== Rv0968 Uncharacterized protein Rv0968 in Mycobacterium tuberculosis ==

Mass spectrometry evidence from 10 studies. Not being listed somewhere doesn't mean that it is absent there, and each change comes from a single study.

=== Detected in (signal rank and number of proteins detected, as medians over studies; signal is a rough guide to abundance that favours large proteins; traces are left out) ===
* cultured cells — rank 630 of 2000 (8 studies, middle half 480 to 800)

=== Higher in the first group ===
* Mycobacterium tuberculosis H37Rv cultures in Sauton's medium; zinc-limited vs zinc-replete medium: 9.3× (n=3)
* culture filtrate of Mycobacterium tuberculosis clinical isolate S169 cultures; acid stress pH 4.5 vs pH 6.5: 2× (n=3)